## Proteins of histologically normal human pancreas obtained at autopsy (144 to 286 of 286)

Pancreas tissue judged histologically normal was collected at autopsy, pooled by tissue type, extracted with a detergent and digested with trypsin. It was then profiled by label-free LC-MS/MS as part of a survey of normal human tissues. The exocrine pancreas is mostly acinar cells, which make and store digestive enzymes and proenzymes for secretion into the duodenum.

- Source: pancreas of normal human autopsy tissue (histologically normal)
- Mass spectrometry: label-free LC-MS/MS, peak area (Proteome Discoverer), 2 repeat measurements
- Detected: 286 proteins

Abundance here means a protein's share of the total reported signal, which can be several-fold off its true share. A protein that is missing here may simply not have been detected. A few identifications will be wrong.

rank,gene_name,description,share (%),detected_in
144,IGHA2,Immunoglobulin heavy constant alpha 2,0.074,2/2
145,AKR1A1,Aldo-keto reductase family 1 member A1,0.073,2/2
146,CAT,Catalase,0.071,2/2
147,ITGB1,Integrin beta-1,0.07,2/2
148,LAMC1,Laminin subunit gamma-1,0.067,2/2
149,PZP,Pregnancy zone protein,0.067,2/2
150,SSR1,Translocon-associated protein subunit alpha,0.065,1/2
151,GNMT,Glycine N-methyltransferase,0.063,2/2
152,NECAP1,Adaptin ear-binding coat-associated protein 1,0.063,1/2
153,GDI2,Rab GDP dissociation inhibitor beta,0.062,1/2
154,C3,Complement C3,0.061,2/2
155,YARS1,"Tyrosine--tRNA ligase, cytoplasmic",0.06,1/2
156,CTSB,Cathepsin B,0.06,2/2
157,APEX1,DNA repair nuclease/redox regulator APEX1,0.059,1/2
158,PTER,N-acetyltaurine hydrolase,0.059,2/2
159,HSPG2,Basement membrane-specific heparan sulfate proteoglycan core protein,0.058,2/2
160,DDRGK1,DDRGK domain-containing protein 1,0.056,1/2
161,MYDGF,Myeloid-derived growth factor,0.055,1/2
162,UGGT1,UDP-glucose:glycoprotein glucosyltransferase 1,0.054,1/2
163,GCSH,"Glycine cleavage system H protein, mitochondrial",0.054,1/2
164,VDAC2,Non-selective voltage-gated ion channel VDAC2,0.052,2/2
165,APEH,Acylamino-acid-releasing enzyme,0.051,2/2
166,CA2,Carbonic anhydrase 2,0.051,2/2
167,GGCT,Gamma-glutamylcyclotransferase,0.05,1/2
168,HNRNPD,Heterogeneous nuclear ribonucleoprotein D0,0.05,1/2
169,SERPINI2,Serpin I2,0.049,2/2
170,PAFAH1B1,Platelet-activating factor acetylhydrolase IB subunit beta,0.049,2/2
171,HEXB,Beta-hexosaminidase subunit beta,0.047,2/2
172,CRYZ,Quinone oxidoreductase,0.046,1/2
173,AHCY,Adenosylhomocysteinase,0.045,2/2
174,ERO1A,ERO1-like protein alpha,0.044,2/2
175,COL1A1,Collagen alpha-1(I) chain,0.044,2/2
176,ALDH7A1,Alpha-aminoadipic semialdehyde dehydrogenase,0.044,2/2
177,GANAB,Neutral alpha-glucosidase AB,0.042,1/2
178,PNLIP,Pancreatic triacylglycerol lipase,0.042,2/2
179,RPS3A,Small ribosomal subunit protein eS1,0.042,1/2
180,XRCC6,X-ray repair cross-complementing protein 6,0.041,1/2
181,SEC62,Translocation protein SEC62,0.039,2/2
182,ADH5,Alcohol dehydrogenase class-3,0.039,1/2
183,EIF2S3,Eukaryotic translation initiation factor 2 subunit 3,0.038,2/2
184,ITGA1,Integrin alpha-1,0.038,2/2
185,RPN1,Dolichyl-diphosphooligosaccharide--protein glycosyltransferase subunit 1,0.037,1/2
186,RPS9,Small ribosomal subunit protein uS4,0.037,1/2
187,NCSTN,Nicastrin,0.037,1/2
188,GAA,Lysosomal alpha-glucosidase,0.036,1/2
189,IGKV2D-30,Immunoglobulin kappa variable 2D-30,0.035,1/2
190,IGKV2-28,Immunoglobulin kappa variable 2-28,0.035,1/2
191,LXN,Latexin,0.035,1/2
192,DDAH1,"N(G),N(G)-dimethylarginine dimethylaminohydrolase 1",0.035,1/2
193,SOD2,"Superoxide dismutase [Mn], mitochondrial",0.034,2/2
194,LAMA5,Laminin subunit alpha-5,0.033,2/2
195,RRBP1,Ribosome-binding protein 1,0.033,2/2
196,CHD1,Chromodomain-helicase-DNA-binding protein 1,0.032,1/2
197,PHPT1,14 kDa phosphohistidine phosphatase,0.03,1/2
198,PSMA6,Proteasome subunit alpha type-6,0.03,1/2
199,GMPPA,Mannose-1-phosphate guanylyltransferase regulatory subunit alpha,0.03,2/2
200,CBX3,Chromobox protein homolog 3,0.029,1/2
201,CPQ,Carboxypeptidase Q,0.028,2/2
202,RPS6,Small ribosomal subunit protein eS6,0.028,2/2
203,PRPF19,Pre-mRNA-processing factor 19,0.028,2/2
204,MCCC1,"Methylcrotonoyl-CoA carboxylase subunit alpha, mitochondrial",0.028,2/2
205,RPS18,Small ribosomal subunit protein uS13,0.028,1/2
206,DDB1,DNA damage-binding protein 1,0.027,2/2
207,REXO2,"Oligoribonuclease, mitochondrial",0.027,1/2
208,MAN2B1,Lysosomal alpha-mannosidase,0.026,1/2
209,CAPN1,Calpain-1 catalytic subunit,0.026,1/2
210,PA2G4,Proliferation-associated protein 2G4,0.026,1/2
211,PDIA6,Protein disulfide-isomerase A6,0.026,1/2
212,MLEC,Malectin,0.025,1/2
213,NAXD,ATP-dependent (S)-NAD(P)H-hydrate dehydratase,0.025,2/2
214,GRN,Progranulin,0.025,1/2
215,TARS1,"Threonine--tRNA ligase 1, cytoplasmic",0.024,1/2
216,SEPTIN2,Septin-2,0.023,1/2
217,TBL2,Transducin beta-like protein 2,0.023,1/2
218,MT1H,Metallothionein-1H,0.023,1/2
219,PRKCSH,Glucosidase 2 subunit beta,0.022,1/2
220,DHX15,ATP-dependent RNA helicase DHX15,0.022,2/2
221,PGLS,6-phosphogluconolactonase,0.021,1/2
222,FXN,"Frataxin, mitochondrial",0.021,2/2
223,MYO5C,Unconventional myosin-Vc,0.019,1/2
224,EML2,Echinoderm microtubule-associated protein-like 2,0.019,1/2
225,RAP1A,Ras-related protein Rap-1A,0.019,1/2
226,RAP1B,Ras-related protein Rap-1b,0.019,1/2
227,LMAN2,Vesicular integral-membrane protein VIP36,0.018,2/2
228,PABPC4L,Polyadenylate-binding protein 4-like,0.018,1/2
229,PABPC4,Polyadenylate-binding protein 4,0.018,1/2
230,MAOA,Amine oxidase [flavin-containing] A,0.018,1/2
231,SCARB2,Lysosome membrane protein 2,0.018,1/2
232,GSS,Glutathione synthetase,0.017,1/2
233,ALAD,Delta-aminolevulinic acid dehydratase,0.017,2/2
234,GGT1,Glutathione hydrolase 1 proenzyme,0.016,1/2
235,IQGAP1,Ras GTPase-activating-like protein IQGAP1,0.016,1/2
236,TPD52,Tumor protein D52,0.015,1/2
237,MAOB,Amine oxidase [flavin-containing] B,0.015,1/2
238,COL4A1,Collagen alpha-1(IV) chain,0.015,1/2
239,COL4A3,Collagen alpha-3(IV) chain,0.015,1/2
240,LAMA2,Laminin subunit alpha-2,0.015,2/2
241,REG1A,Lithostathine-1-alpha,0.015,1/2
242,LARS1,"Leucine--tRNA ligase, cytoplasmic",0.014,2/2
243,EIF6,Eukaryotic translation initiation factor 6,0.013,1/2
244,RTN4,Reticulon-4,0.013,1/2
245,LGALS4,Galectin-4,0.013,2/2
246,PRKACB,cAMP-dependent protein kinase catalytic subunit beta,0.013,1/2
247,PRKACA,cAMP-dependent protein kinase catalytic subunit alpha,0.013,1/2
248,SH3BGRL,Adapter SH3BGRL,0.012,1/2
249,FKBP3,Peptidyl-prolyl cis-trans isomerase FKBP3,0.012,1/2
250,FHOD1,FH1/FH2 domain-containing protein 1,0.012,1/2
251,RPL6,Large ribosomal subunit protein eL6,0.012,1/2
252,HYOU1,Hypoxia up-regulated protein 1,0.012,1/2
253,FKBP4,Peptidyl-prolyl cis-trans isomerase FKBP4,0.011,1/2
254,RPN2,Dolichyl-diphosphooligosaccharide--protein glycosyltransferase subunit 2,0.011,1/2
255,ITIH4,Inter-alpha-trypsin inhibitor heavy chain H4,0.011,1/2
256,PSMB4,Proteasome subunit beta type-4,0.011,1/2
257,CNBP,CCHC-type zinc finger nucleic acid binding protein,0.01,1/2
258,TSN,Translin,0.01,2/2
259,EIF2B1,Translation initiation factor eIF2B subunit alpha,0.01,1/2
260,GPHN,Gephyrin,0.0096,1/2
261,GPX1,Glutathione peroxidase 1,0.0096,1/2
262,DDX1,ATP-dependent RNA helicase DDX1,0.0092,2/2
263,RPL27A,Large ribosomal subunit protein uL15,0.0092,1/2
264,IVD,"Isovaleryl-CoA dehydrogenase, mitochondrial",0.0089,1/2
265,DPP7,Dipeptidyl peptidase 2,0.0088,1/2
266,PDF,"Peptide deformylase, mitochondrial",0.0087,1/2
267,NID1,Nidogen-1,0.0086,1/2
268,NLN,"Neurolysin, mitochondrial",0.008,1/2
269,HEBP2,Heme-binding protein 2,0.0075,1/2
270,NARS1,"Asparagine--tRNA ligase, cytoplasmic",0.0073,1/2
271,ERP44,Endoplasmic reticulum resident protein 44,0.0072,1/2
272,ENDOD1,Endonuclease domain-containing 1 protein,0.0065,1/2
273,ISYNA1,Inositol-3-phosphate synthase 1,0.0063,1/2
274,ASPSCR1,Tether containing UBX domain for GLUT4,0.0058,1/2
275,RGN,Regucalcin,0.0057,1/2
276,PSMA5,Proteasome subunit alpha type-5,0.0055,1/2
277,SEL1L,Protein sel-1 homolog 1,0.0055,1/2
278,GPR108,Protein GPR108,0.0047,1/2
279,ADA,Adenosine deaminase,0.0046,1/2
280,IQGAP3,Ras GTPase-activating-like protein IQGAP3,0.0042,1/2
281,RNASET2,Ribonuclease T2,0.0041,1/2
282,PITHD1,PITH domain-containing protein 1,0.0031,1/2
283,WDR11,WD repeat-containing protein 11,0.0031,1/2
284,RBKS,Ribokinase,0.0028,1/2
285,PAM,Peptidyl-glycine alpha-amidating monooxygenase,0.0027,1/2
286,ERCC5,DNA excision repair protein ERCC-5,0.002,1/2